Protein abundance in wild-type Escherichia coli MG1655 at mid-log phase [1-411 of 2057]

Wild-type Escherichia coli K-12 MG1655 was grown to mid-log phase, and whole-cell protein extracts were digested and analysed by label-free shotgun proteomics. It serves as the reference strain for studying how rifampicin-resistance mutations in RNA polymerase affect bacterial physiology.

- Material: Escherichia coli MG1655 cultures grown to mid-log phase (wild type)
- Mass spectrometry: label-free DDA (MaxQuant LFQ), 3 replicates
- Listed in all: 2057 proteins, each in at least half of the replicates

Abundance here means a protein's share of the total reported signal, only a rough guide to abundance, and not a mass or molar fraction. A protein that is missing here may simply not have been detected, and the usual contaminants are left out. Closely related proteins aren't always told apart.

- tufA/tufB Elongation factor Tu 1 [P0CE47]: 5.1%
- fusA Elongation factor G [P0A6M8]: 2.1%
- ompA Outer membrane protein A [P0A910]: 2.1%
- aceE Pyruvate dehydrogenase E1 component [P0AFG8]: 2.1%
- rpsA Small ribosomal subunit protein bS1 [P0AG67]: 2%
- rplE Large ribosomal subunit protein uL5 [P62399]: 1.4%
- rplA Large ribosomal subunit protein uL1 [P0A7L0]: 1.3%
- rpoC DNA-directed RNA polymerase subunit beta' [P0A8T7]: 1.3%
- rplB Large ribosomal subunit protein uL2 [P60422]: 1.2%
- rpoB DNA-directed RNA polymerase subunit beta [P0A8V2]: 1.1%
- rpsG Small ribosomal subunit protein uS7 [P02359]: 1.1%
- rpsC Small ribosomal subunit protein uS3 [P0A7V3]: 1.1%
- tig Trigger factor [P0A850]: 1%
- dnaK Chaperone protein DnaK [P0A6Y8]: 0.96%
- aceF Dihydrolipoyllysine-residue acetyltransferase component of pyruvate dehydrogenase complex [P06959]: 0.92%
- rplF Large ribosomal subunit protein uL6 [P0AG55]: 0.88%
- groEL Chaperonin GroEL [P0A6F5]: 0.85%
- ompC Outer membrane porin C [P06996]: 0.83%
- eno Enolase [P0A6P9]: 0.81%
- rpsE Small ribosomal subunit protein uS5 [P0A7W1]: 0.81%
- rplJ Large ribosomal subunit protein uL10 [P0A7J3]: 0.8%
- rpsB Small ribosomal subunit protein uS2 [P0A7V0]: 0.79%
- gapA Glyceraldehyde-3-phosphate dehydrogenase A [P0A9B2]: 0.76%
- rpsD Small ribosomal subunit protein uS4 [P0A7V8]: 0.76%
- rplI Large ribosomal subunit protein bL9 [P0A7R1]: 0.75%
- tsf Elongation factor Ts [P0A6P1]: 0.75%
- rplV Large ribosomal subunit protein uL22 [P61175]: 0.74%
- lpdA Dihydrolipoyl dehydrogenase [P0A9P0]: 0.72%
- rpsM Small ribosomal subunit protein uS13 [P0A7S9]: 0.71%
- rpoA DNA-directed RNA polymerase subunit alpha [P0A7Z4]: 0.67%
- rpsJ Small ribosomal subunit protein uS10 [P0A7R5]: 0.63%
- ackA Acetate kinase [P0A6A3]: 0.62%
- atpD ATP synthase subunit beta [P0ABB4]: 0.57%
- pgk Phosphoglycerate kinase [P0A799]: 0.57%
- rpsP Small ribosomal subunit protein bS16 [P0A7T3]: 0.55%
- rplX Large ribosomal subunit protein uL24 [P60624]: 0.55%
- rplD Large ribosomal subunit protein uL4 [P60723]: 0.54%
- atpA ATP synthase subunit alpha [P0ABB0]: 0.54%
- ahpC Alkyl hydroperoxide reductase C [P0AE08]: 0.52%
- fbaA Fructose-bisphosphate aldolase class 2 [P0AB71]: 0.51%
- gnd 6-phosphogluconate dehydrogenase, decarboxylating [P00350]: 0.51%
- rplC Large ribosomal subunit protein uL3 [P60438]: 0.48%
- infB Translation initiation factor IF-2 [P0A705]: 0.47%
- rpsH Small ribosomal subunit protein uS8 [P0A7W7]: 0.45%
- rpmC Large ribosomal subunit protein uL29 [P0A7M6]: 0.45%
- rplO Large ribosomal subunit protein uL15 [P02413]: 0.43%
- ptsI Phosphoenolpyruvate-protein phosphotransferase [P08839]: 0.42%
- pnp Polyribonucleotide nucleotidyltransferase [P05055]: 0.41%
- rplM Large ribosomal subunit protein uL13 [P0AA10]: 0.41%
- rpsS Small ribosomal subunit protein uS19 [P0A7U3]: 0.41%
- rplK Large ribosomal subunit protein uL11 [P0A7J7]: 0.4%
- rpsI Small ribosomal subunit protein uS9 [P0A7X3]: 0.4%
- rplL Large ribosomal subunit protein bL12 [P0A7K2]: 0.4%
- rplS Large ribosomal subunit protein bL19 [P0A7K6]: 0.39%
- pflB Formate acetyltransferase 1 [P09373]: 0.38%
- hns DNA-binding protein H-NS [P0ACF8]: 0.37%
- pykF Pyruvate kinase I [P0AD61]: 0.36%
- rplQ Large ribosomal subunit protein bL17 [P0AG44]: 0.36%
- iscS Cysteine desulfurase IscS [P0A6B7]: 0.36%
- sodA Superoxide dismutase [Mn] [P00448]: 0.36%
- glyS Glycine--tRNA ligase beta subunit [P00961]: 0.36%
- rplP Large ribosomal subunit protein uL16 [P0ADY7]: 0.35%
- acpP Acyl carrier protein [P0A6A8]: 0.34%
- rho Transcription termination factor Rho [P0AG30]: 0.33%
- guaA GMP synthase [glutamine-hydrolyzing] [P04079]: 0.33%
- deaD ATP-dependent RNA helicase DeaD [P0A9P6]: 0.32%
- ppa Inorganic pyrophosphatase [P0A7A9]: 0.31%
- rplY Large ribosomal subunit protein bL25 [P68919]: 0.31%
- hupA DNA-binding protein HU-alpha [P0ACF0]: 0.31%
- ompX Outer membrane protein X [P0A917]: 0.3%
- htpG Chaperone protein HtpG [P0A6Z3]: 0.3%
- proS Proline--tRNA ligase [P16659]: 0.3%
- rpsU Small ribosomal subunit protein bS21 [P68679]: 0.3%
- purA Adenylosuccinate synthetase [P0A7D4]: 0.3%
- rplN Large ribosomal subunit protein uL14 [P0ADY3]: 0.3%
- talB Transaldolase B [P0A870]: 0.29%
- P32132: 0.29%
- crr PTS system glucose-specific EIIA component [P69783]: 0.29%
- lysS Lysine--tRNA ligase [P0A8N3]: 0.29%
- rplU Large ribosomal subunit protein bL21 [P0AG48]: 0.28%
- valS Valine--tRNA ligase [P07118]: 0.28%
- guaB Inosine-5'-monophosphate dehydrogenase [P0ADG7]: 0.28%
- pta Phosphate acetyltransferase [P0A9M8]: 0.28%
- nusA Transcription termination/antitermination protein NusA [P0AFF6]: 0.28%
- rpsF Small ribosomal subunit protein bS6 [P02358]: 0.27%
- fabI Enoyl-[acyl-carrier-protein] reductase [NADH] FabI [P0AEK4]: 0.27%
- rpmB Large ribosomal subunit protein bL28 [P0A7M2]: 0.27%
- mgtA Magnesium-transporting ATPase, P-type 1 [P0ABB8]: 0.27%
- ettA Energy-dependent translational throttle protein EttA [P0A9W3]: 0.26%
- pyrG CTP synthase [P0A7E5]: 0.26%
- pheT Phenylalanine--tRNA ligase beta subunit [P07395]: 0.25%
- rapA RNA polymerase-associated protein RapA [P60240]: 0.25%
- rpsK Small ribosomal subunit protein uS11 [P0A7R9]: 0.25%
- trxA Thioredoxin 1 [P0AA25]: 0.25%
- asnS Asparagine--tRNA ligase [P0A8M0]: 0.25%
- rpsQ Small ribosomal subunit protein uS17 [P0AG63]: 0.25%
- icd Isocitrate dehydrogenase [NADP] [P08200]: 0.24%
- oppA Periplasmic oligopeptide-binding protein OppA [P23843]: 0.24%
- adhE Bifunctional aldehyde-alcohol dehydrogenase AdhE [P0A9Q7]: 0.23%
- lpp Major outer membrane lipoprotein Lpp [P69776]: 0.23%
- rpsO Small ribosomal subunit protein uS15 [P0ADZ4]: 0.23%
- gyrB DNA gyrase subunit B [P0AES6]: 0.23%
- rpsR Small ribosomal subunit protein bS18 [P0A7T7]: 0.23%
- gadB/gadA Glutamate decarboxylase beta [P69910]: 0.23%
- clpB Chaperone protein ClpB [P63284]: 0.23%
- accC Biotin carboxylase [P24182]: 0.22%
- ileS Isoleucine--tRNA ligase [P00956]: 0.22%
- alaS Alanine--tRNA ligase [P00957]: 0.22%
- pgi Glucose-6-phosphate isomerase [P0A6T1]: 0.22%
- glnS Glutamine--tRNA ligase [P00962]: 0.21%
- leuS Leucine--tRNA ligase [P07813]: 0.21%
- rpmD Large ribosomal subunit protein uL30 [P0AG51]: 0.21%
- prs Ribose-phosphate pyrophosphokinase [P0A717]: 0.2%
- nrdA Ribonucleoside-diphosphate reductase 1 subunit alpha [P00452]: 0.2%
- acnB Aconitate hydratase B [P36683]: 0.2%
- deoD Purine nucleoside phosphorylase DeoD-type [P0ABP8]: 0.2%
- tnaA Tryptophanase [P0A853]: 0.2%
- glmS Glutamine--fructose-6-phosphate aminotransferase [isomerizing] [P17169]: 0.2%
- tktA Transketolase 1 [P27302]: 0.2%
- tpx Thiol peroxidase [P0A862]: 0.19%
- gyrA DNA gyrase subunit A [P0AES4]: 0.19%
- dps DNA protection during starvation protein [P0ABT2]: 0.19%
- fabD Malonyl CoA-acyl carrier protein transacylase [P0AAI9]: 0.18%
- mreB Cell shape-determining protein MreB [P0A9X4]: 0.18%
- metG Methionine--tRNA ligase [P00959]: 0.18%
- aceA Isocitrate lyase [P0A9G6]: 0.18%
- infC Translation initiation factor IF-3 [P0A707]: 0.18%
- pepD Cytosol non-specific dipeptidase [P15288]: 0.18%
- gltX Glutamate--tRNA ligase [P04805]: 0.18%
- ndh Type II NADH:quinone oxidoreductase [P00393]: 0.18%
- mdh Malate dehydrogenase [P61889]: 0.17%
- fabB 3-oxoacyl-[acyl-carrier-protein] synthase 1 [P0A953]: 0.17%
- serS Serine--tRNA ligase [P0A8L1]: 0.17%
- upp Uracil phosphoribosyltransferase [P0A8F0]: 0.17%
- aspS Aspartate--tRNA ligase [P21889]: 0.17%
- lon Lon protease [P0A9M0]: 0.16%
- rpsL Small ribosomal subunit protein uS12 [P0A7S3]: 0.16%
- ychF Ribosome-binding ATPase YchF [P0ABU2]: 0.16%
- rpmE Large ribosomal subunit protein bL31 [P0A7M9]: 0.16%
- lysU Lysine--tRNA ligase, heat inducible [P0A8N5]: 0.15%
- accA Acetyl-coenzyme A carboxylase carboxyl transferase subunit alpha [P0ABD5]: 0.15%
- cysK Cysteine synthase A [P0ABK5]: 0.15%
- rpsT Small ribosomal subunit protein bS20 [P0A7U7]: 0.14%
- fecA Fe(3+) dicitrate transport protein FecA [P13036]: 0.14%
- dapD 2,3,4,5-tetrahydropyridine-2,6-dicarboxylate N-succinyltransferase [P0A9D8]: 0.14%
- sodB Superoxide dismutase [Fe] [P0AGD3]: 0.14%
- ftsH ATP-dependent zinc metalloprotease FtsH [P0AAI3]: 0.14%
- groES Co-chaperonin GroES [P0A6F9]: 0.14%
- secA Protein translocase subunit SecA [P10408]: 0.14%
- gpmA 2,3-bisphosphoglycerate-dependent phosphoglycerate mutase [P62707]: 0.14%
- hldD ADP-L-glycero-D-manno-heptose-6-epimerase [P67910]: 0.14%
- rpmF Large ribosomal subunit protein bL32 [P0A7N4]: 0.14%
- thrS Threonine--tRNA ligase [P0A8M3]: 0.14%
- slyB Outer membrane lipoprotein SlyB [P0A905]: 0.13%
- ftsZ Cell division protein FtsZ [P0A9A6]: 0.13%
- deoB Phosphopentomutase [P0A6K6]: 0.13%
- hslU ATP-dependent protease ATPase subunit HslU [P0A6H5]: 0.13%
- cspE Cold shock-like protein CspE [P0A972]: 0.13%
- ahpF Alkyl hydroperoxide reductase subunit F [P35340]: 0.13%
- suhB Nus factor SuhB [P0ADG4]: 0.13%
- fabF 3-oxoacyl-[acyl-carrier-protein] synthase 2 [P0AAI5]: 0.13%
- lepA Elongation factor 4 [P60785]: 0.13%
- fdoG Formate dehydrogenase-O major subunit [P32176]: 0.13%
- acrA Multidrug efflux pump subunit AcrA [P0AE06]: 0.12%
- purB Adenylosuccinate lyase [P0AB89]: 0.12%
- rne Ribonuclease E [P21513]: 0.12%
- nusG Transcription termination/antitermination protein NusG [P0AFG0]: 0.12%
- argS Arginine--tRNA ligase [P11875]: 0.12%
- adk Adenylate kinase [P69441]: 0.12%
- tolC Outer membrane protein TolC [P02930]: 0.12%
- ppiD Periplasmic chaperone PpiD [P0ADY1]: 0.12%
- zapB Cell division protein ZapB [P0AF36]: 0.11%
- stpA DNA-binding protein StpA [P0ACG1]: 0.11%
- galF UTP--glucose-1-phosphate uridylyltransferase [P0AAB6]: 0.11%
- tyrS Tyrosine--tRNA ligase [P0AGJ9]: 0.11%
- metK S-adenosylmethionine synthase [P0A817]: 0.11%
- secB Protein-export protein SecB [P0AG86]: 0.11%
- efp Elongation factor P [P0A6N4]: 0.11%
- grxD Glutaredoxin 4 [P0AC69]: 0.11%
- topA DNA topoisomerase 1 [P06612]: 0.11%
- glyA Serine hydroxymethyltransferase [P0A825]: 0.11%
- pckA Phosphoenolpyruvate carboxykinase (ATP) [P22259]: 0.11%
- fabH Beta-ketoacyl-[acyl-carrier-protein] synthase III [P0A6R0]: 0.1%
- glnA Glutamine synthetase [P0A9C5]: 0.1%
- gpmI 2,3-bisphosphoglycerate-independent phosphoglycerate mutase [P37689]: 0.1%
- atpG ATP synthase gamma chain [P0ABA6]: 0.1%
- greA Transcription elongation factor GreA [P0A6W5]: 0.1%
- bamA Outer membrane protein assembly factor BamA [P0A940]: 0.1%
- cyoA Cytochrome bo(3) ubiquinol oxidase subunit 2 [P0ABJ1]: 0.1%
- fabZ 3-hydroxyacyl-[acyl-carrier-protein] dehydratase FabZ [P0A6Q6]: 0.1%
- prfC Peptide chain release factor RF3 [P0A7I4]: 0.1%
- ompT Protease 7 [P09169]: 0.1%
- fhuA Ferrichrome outer membrane transporter/phage receptor [P06971]: 0.099%
- trpS Tryptophan--tRNA ligase [P00954]: 0.099%
- hemL Glutamate-1-semialdehyde 2,1-aminomutase [P23893]: 0.098%
- dacA D-alanyl-D-alanine carboxypeptidase DacA [P0AEB2]: 0.098%
- rnb Exoribonuclease 2 [P30850]: 0.098%
- hisS Histidine--tRNA ligase [P60906]: 0.098%
- fabG 3-oxoacyl-[acyl-carrier-protein] reductase FabG [P0AEK2]: 0.098%
- pepN Aminopeptidase N [P04825]: 0.098%
- kdsA 2-dehydro-3-deoxyphosphooctonate aldolase [P0A715]: 0.097%
- fkpA FKBP-type peptidyl-prolyl cis-trans isomerase FkpA [P45523]: 0.097%
- rplT Large ribosomal subunit protein bL20 [P0A7L3]: 0.097%
- galU UTP--glucose-1-phosphate uridylyltransferase [P0AEP3]: 0.096%
- miaB tRNA-2-methylthio-N(6)-dimethylallyladenosine synthase [P0AEI1]: 0.095%
- prlC Oligopeptidase A [P27298]: 0.094%
- ptsG PTS system glucose-specific EIICB component [P69786]: 0.094%
- clpX ATP-dependent Clp protease ATP-binding subunit ClpX [P0A6H1]: 0.093%
- can Carbonic anhydrase 2 [P61517]: 0.093%
- rfbB dTDP-glucose 4,6-dehydratase 1 [P37759]: 0.092%
- rpoD RNA polymerase sigma factor RpoD [P00579]: 0.092%
- lipA Lipoyl synthase [P60716]: 0.092%
- frr Ribosome-recycling factor [P0A805]: 0.092%
- rplR Large ribosomal subunit protein uL18 [P0C018]: 0.089%
- hscA Chaperone protein HscA [P0A6Z1]: 0.088%
- rpoZ DNA-directed RNA polymerase subunit omega [P0A800]: 0.088%
- skp Chaperone protein Skp [P0AEU7]: 0.087%
- rpsN Small ribosomal subunit protein uS14 [P0AG59]: 0.087%
- sdaB L-serine dehydratase 2 [P30744]: 0.087%
- fldA Flavodoxin 1 [P61949]: 0.086%
- mukB Chromosome partition protein MukB [P22523]: 0.086%
- clpP ATP-dependent Clp protease proteolytic subunit [P0A6G7]: 0.085%
- rpmA Large ribosomal subunit protein bL27 [P0A7L8]: 0.085%
- nuoC NADH-quinone oxidoreductase subunit C/D [P33599]: 0.084%
- speA Biosynthetic arginine decarboxylase [P21170]: 0.084%
- glmM Phosphoglucosamine mutase [P31120]: 0.084%
- proQ RNA chaperone ProQ [P45577]: 0.083%
- rimO Ribosomal protein uS12 methylthiotransferase RimO [P0AEI4]: 0.083%
- cyoB Cytochrome bo(3) ubiquinol oxidase subunit 1 [P0ABI8]: 0.083%
- nrdB Ribonucleoside-diphosphate reductase 1 subunit beta [P69924]: 0.082%
- acrB Multidrug efflux pump subunit AcrB [P31224]: 0.08%
- pepB Peptidase B [P37095]: 0.08%
- pheS Phenylalanine--tRNA ligase alpha subunit [P08312]: 0.08%
- yajQ Nucleotide-binding protein YajQ [P0A8E7]: 0.079%
- tpiA Triosephosphate isomerase [P0A858]: 0.079%
- aroK Shikimate kinase 1 [P0A6D7]: 0.078%
- trxB Thioredoxin reductase [P0A9P4]: 0.078%
- plsB Glycerol-3-phosphate acyltransferase [P0A7A7]: 0.077%
- thiI tRNA sulfurtransferase [P77718]: 0.076%
- wzzB Chain length determinant protein [P76372]: 0.076%
- maoP Macrodomain Ori protein [P0ADN2]: 0.076%
- sspA Stringent starvation protein A [P0ACA3]: 0.076%
- crp DNA-binding transcriptional dual regulator CRP [P0ACJ8]: 0.075%
- cspA Cold shock protein CspA [P0A9X9]: 0.075%
- pfkA ATP-dependent 6-phosphofructokinase isozyme 1 [P0A796]: 0.075%
- zwf Glucose-6-phosphate 1-dehydrogenase [P0AC53]: 0.075%
- ribE 6,7-dimethyl-8-ribityllumazine synthase [P61714]: 0.075%
- secD Protein translocase subunit SecD [P0AG90]: 0.075%
- gltA Citrate synthase [P0ABH7]: 0.074%
- prfB Peptide chain release factor RF2 [P07012]: 0.074%
- ndk Nucleoside diphosphate kinase [P0A763]: 0.073%
- cysS Cysteine--tRNA ligase [P21888]: 0.073%
- pepA Cytosol aminopeptidase [P68767]: 0.072%
- iscU Iron-sulfur cluster assembly scaffold protein IscU [P0ACD4]: 0.072%
- fur Ferric uptake regulation protein [P0A9A9]: 0.072%
- ppiB Peptidyl-prolyl cis-trans isomerase B [P23869]: 0.071%
- grpE Protein GrpE [P09372]: 0.071%
- glnH Glutamine-binding periplasmic protein [P0AEQ3]: 0.07%
- sdhA Succinate dehydrogenase flavoprotein subunit [P0AC41]: 0.07%
- der GTPase Der [P0A6P5]: 0.07%
- frmA S-(hydroxymethyl)glutathione dehydrogenase [P25437]: 0.07%
- katG Catalase-peroxidase [P13029]: 0.069%
- mdoG Glucans biosynthesis protein G [P33136]: 0.069%
- arcA Aerobic respiration control protein ArcA [P0A9Q1]: 0.069%
- polA DNA polymerase I [P00582]: 0.068%
- slyD FKBP-type peptidyl-prolyl cis-trans isomerase SlyD [P0A9K9]: 0.068%
- nuoG NADH-quinone oxidoreductase subunit G [P33602]: 0.068%
- fabA 3-hydroxydecanoyl-[acyl-carrier-protein] dehydratase [P0A6Q3]: 0.067%
- cspC Cold shock-like protein CspC [P0A9Y6]: 0.067%
- ptsH Phosphocarrier protein HPr [P0AA04]: 0.067%
- degP Periplasmic serine endoprotease DegP [P0C0V0]: 0.066%
- potD Spermidine/putrescine-binding periplasmic protein [P0AFK9]: 0.066%
- hflK Modulator of FtsH protease HflK [P0ABC7]: 0.066%
- carB Carbamoyl phosphate synthase large chain [P00968]: 0.066%
- rpmG Large ribosomal subunit protein bL33 [P0A7N9]: 0.066%
- yfiF Uncharacterized tRNA/rRNA methyltransferase YfiF [P0AGJ5]: 0.065%
- fis DNA-binding protein Fis [P0A6R3]: 0.065%
- hldE Bifunctional protein HldE [P76658]: 0.065%
- recA Protein RecA [P0A7G6]: 0.065%
- rpmH Large ribosomal subunit protein bL34 [P0A7P5]: 0.064%
- ycaO Ribosomal protein S12 methylthiotransferase accessory factor YcaO [P75838]: 0.063%
- ygfZ tRNA-modifying protein YgfZ [P0ADE8]: 0.063%
- rbsB Ribose import binding protein RbsB [P02925]: 0.062%
- trhP tRNA hydroxylation protein P [P76403]: 0.062%
- bcp Peroxiredoxin Bcp [P0AE52]: 0.062%
- speB Agmatinase [P60651]: 0.062%
- add Adenosine deaminase [P22333]: 0.061%
- luxS S-ribosylhomocysteine lyase [P45578]: 0.061%
- atpH ATP synthase subunit delta [P0ABA4]: 0.06%
- ffh Signal recognition particle protein [P0AGD7]: 0.06%
- ompF Outer membrane porin F [P02931]: 0.06%
- yidC Membrane protein insertase YidC [P25714]: 0.06%
- sucA 2-oxoglutarate dehydrogenase E1 component [P0AFG3]: 0.06%
- dnaJ Chaperone protein DnaJ [P08622]: 0.06%
- yhgF Protein YhgF [P46837]: 0.06%
- glf UDP-galactopyranose mutase [P37747]: 0.059%
- metQ D-methionine-binding lipoprotein MetQ [P28635]: 0.058%
- ybiT Probable ATP-binding protein YbiT [P0A9U3]: 0.058%
- sucC Succinate--CoA ligase [ADP-forming] subunit beta [P0A836]: 0.058%
- fklB FKBP-type 22 kDa peptidyl-prolyl cis-trans isomerase [P0A9L3]: 0.058%
- cydA Cytochrome bd-I ubiquinol oxidase subunit 1 [P0ABJ9]: 0.058%
- yibN Uncharacterized protein YibN [P0AG27]: 0.058%
- glyQ Glycine--tRNA ligase alpha subunit [P00960]: 0.057%
- ydgA Protein YdgA [P77804]: 0.057%
- sucD Succinate--CoA ligase [ADP-forming] subunit alpha [P0AGE9]: 0.057%
- tgt Queuine tRNA-ribosyltransferase [P0A847]: 0.057%
- pykA Pyruvate kinase II [P21599]: 0.057%
- dacC D-alanyl-D-alanine carboxypeptidase DacC [P08506]: 0.056%
- yghJ Putative lipoprotein AcfD homolog [P0CK95]: 0.056%
- mnmA tRNA-specific 2-thiouridylase MnmA [P25745]: 0.055%
- hpt Hypoxanthine phosphoribosyltransferase [P0A9M2]: 0.055%
- proX Glycine betaine/proline betaine-binding periplasmic protein [P0AFM2]: 0.055%
- lptD LPS-assembly protein LptD [P31554]: 0.055%
- srmB ATP-dependent RNA helicase SrmB [P21507]: 0.054%
- bamC Outer membrane protein assembly factor BamC [P0A903]: 0.054%
- ddlA D-alanine--D-alanine ligase A [P0A6J8]: 0.053%
- ppiC Peptidyl-prolyl cis-trans isomerase C [P0A9L5]: 0.053%
- def Peptide deformylase [P0A6K3]: 0.052%
- rnc Ribonuclease 3 [P0A7Y0]: 0.052%
- eda KHG/KDPG aldolase [P0A955]: 0.051%
- pgm Phosphoglucomutase [P36938]: 0.051%
- nuoF NADH-quinone oxidoreductase subunit F [P31979]: 0.051%
- map Methionine aminopeptidase [P0AE18]: 0.051%
- hfq RNA-binding protein Hfq [P0A6X3]: 0.051%
- hslO 33 kDa chaperonin [P0A6Y5]: 0.051%
- glmU Bifunctional protein GlmU [P0ACC7]: 0.05%
- maeA NAD-dependent malic enzyme [P26616]: 0.05%
- surA Chaperone SurA [P0ABZ6]: 0.049%
- atpC ATP synthase epsilon chain [P0A6E6]: 0.049%
- infA Translation initiation factor IF-1 [P69222]: 0.049%
- ftsY Signal recognition particle receptor FtsY [P10121]: 0.049%
- rhlB ATP-dependent RNA helicase RhlB [P0A8J8]: 0.049%
- pepQ Xaa-Pro dipeptidase [P21165]: 0.048%
- mprA Transcriptional repressor MprA [P0ACR9]: 0.048%
- asd Aspartate-semialdehyde dehydrogenase [P0A9Q9]: 0.048%
- ppc Phosphoenolpyruvate carboxylase [P00864]: 0.048%
- hflC Modulator of FtsH protease HflC [P0ABC3]: 0.048%
- hdeB Acid stress chaperone HdeB [P0AET2]: 0.048%
- aspC Aspartate aminotransferase [P00509]: 0.047%
- speD S-adenosylmethionine decarboxylase proenzyme [P0A7F6]: 0.047%
- selD Selenide, water dikinase [P16456]: 0.047%
- minD Septum site-determining protein MinD [P0AEZ3]: 0.047%
- accD Acetyl-coenzyme A carboxylase carboxyl transferase subunit beta [P0A9Q5]: 0.046%
- obgE GTPase ObgE/CgtA [P42641]: 0.046%
- nfsA Oxygen-insensitive NADPH nitroreductase [P17117]: 0.046%
- apt Adenine phosphoribosyltransferase [P69503]: 0.046%
- murA UDP-N-acetylglucosamine 1-carboxyvinyltransferase [P0A749]: 0.046%
- aldA Lactaldehyde dehydrogenase [P25553]: 0.046%
- wbbI Beta-1,6-galactofuranosyltransferase WbbI [P37749]: 0.045%
- ubiE Ubiquinone/menaquinone biosynthesis C-methyltransferase UbiE [P0A887]: 0.045%
- nfsB Oxygen-insensitive NAD(P)H nitroreductase [P38489]: 0.045%
- parC DNA topoisomerase 4 subunit A [P0AFI2]: 0.045%
- gor Glutathione reductase [P06715]: 0.044%
- atpF ATP synthase subunit b [P0ABA0]: 0.044%
- pdxB Erythronate-4-phosphate dehydrogenase [P05459]: 0.043%
- proV Glycine betaine/proline betaine transport system ATP-binding protein ProV [P14175]: 0.042%
- trmB tRNA (guanine-N(7)-)-methyltransferase [P0A8I5]: 0.042%
- rimM Ribosome maturation factor RimM [P0A7X6]: 0.042%
- pal Peptidoglycan-associated lipoprotein [P0A912]: 0.042%
- fruB Multiphosphoryl transfer protein [P69811]: 0.042%
- nadE NH(3)-dependent NAD(+) synthetase [P18843]: 0.042%
- purU Formyltetrahydrofolate deformylase [P37051]: 0.042%
- bglA 6-phospho-beta-glucosidase BglA [Q46829]: 0.041%
- speE Polyamine aminopropyltransferase [P09158]: 0.041%
- rsfS Ribosomal silencing factor RsfS [P0AAT6]: 0.041%
- purL Phosphoribosylformylglycinamidine synthase [P15254]: 0.041%
- pmbA Metalloprotease PmbA [P0AFK0]: 0.04%
- dsbA Thiol:disulfide interchange protein DsbA [P0AEG4]: 0.04%
- fmt Methionyl-tRNA formyltransferase [P23882]: 0.04%
- osmE Osmotically-inducible putative lipoprotein OsmE [P0ADB1]: 0.04%
- ydbK Probable pyruvate-flavodoxin oxidoreductase [P52647]: 0.04%
- ybeZ PhoH-like protein [P0A9K3]: 0.04%
- sucB Dihydrolipoyllysine-residue succinyltransferase component of 2-oxoglutarate dehydrogenase complex [P0AFG6]: 0.039%
- thrA Bifunctional aspartokinase/homoserine dehydrogenase 1 [P00561]: 0.039%
- oppD Oligopeptide transport ATP-binding protein OppD [P76027]: 0.039%
- ttcA tRNA-cytidine(32) 2-sulfurtransferase [P76055]: 0.039%
- proA Gamma-glutamyl phosphate reductase [P07004]: 0.039%
- mipA MltA-interacting protein [P0A908]: 0.039%
- nfuA Fe/S biogenesis protein NfuA [P63020]: 0.038%
- rbfA 30S ribosome-binding factor [P0A7G2]: 0.038%
- mrp Iron-sulfur cluster carrier protein [P0AF08]: 0.038%
- mpl UDP-N-acetylmuramate--L-alanyl-gamma-D-glutamyl-meso-2,6-diaminoheptandioate ligase [P37773]: 0.038%
- rsmC Ribosomal RNA small subunit methyltransferase C [P39406]: 0.038%
- rfbA Glucose-1-phosphate thymidylyltransferase 1 [P37744]: 0.038%
- psd Phosphatidylserine decarboxylase proenzyme [P0A8K1]: 0.038%
- dksA RNA polymerase-binding transcription factor DksA [P0ABS1]: 0.038%
- accB Biotin carboxyl carrier protein of acetyl-CoA carboxylase [P0ABD8]: 0.037%
- talA Transaldolase A [P0A867]: 0.037%
- ridA 2-iminobutanoate/2-iminopropanoate deaminase [P0AF93]: 0.037%
- hsdM Type I restriction enzyme EcoKI methylase subunit [P08957]: 0.037%
- jayE Putative protein JayE [P75981]: 0.037%
- tsx Nucleoside-specific channel-forming protein Tsx [P0A927]: 0.037%
- dapA 4-hydroxy-tetrahydrodipicolinate synthase [P0A6L2]: 0.037%
- trmJ tRNA (cytidine/uridine-2'-O-)-methyltransferase TrmJ [P0AE01]: 0.036%
- tdh L-threonine 3-dehydrogenase [P07913]: 0.036%
- mnmG tRNA uridine 5-carboxymethylaminomethyl modification enzyme MnmG [P0A6U3]: 0.036%
- zapG Z-ring associated protein G [P0ADW3]: 0.036%
- ybiS Probable L,D-transpeptidase YbiS [P0AAX8]: 0.036%
- fdx 2Fe-2S ferredoxin [P0A9R4]: 0.036%
- mscS Small-conductance mechanosensitive channel [P0C0S1]: 0.035%
- rlmL Ribosomal RNA large subunit methyltransferase K/L [P75864]: 0.035%
- ftnA Bacterial non-heme ferritin [P0A998]: 0.035%
- nmpC Putative outer membrane porin protein NmpC [P21420]: 0.035%
- tmaR Pole-localizer protein TmaR [P0A8M6]: 0.035%
- nusB Transcription antitermination protein NusB [P0A780]: 0.035%
- ispG 4-hydroxy-3-methylbut-2-en-1-yl diphosphate synthase (flavodoxin) [P62620]: 0.035%
- gmhA Phosphoheptose isomerase [P63224]: 0.035%
- yebC Probable transcriptional regulatory protein YebC [P0A8A0]: 0.034%
- thrC Threonine synthase [P00934]: 0.034%
- asnA Aspartate--ammonia ligase [P00963]: 0.034%
- potA Spermidine/putrescine import ATP-binding protein PotA [P69874]: 0.034%

Elongation factor Tu leads the list, and ribosomal proteins, elongation factor G and other translation factors fill much of the top, as expected for fast-growing bacteria. The RNA polymerase core subunits beta, beta' and alpha are also among the most abundant proteins, alongside pyruvate dehydrogenase components, glycolytic enzymes and the outer membrane proteins OmpA and OmpC.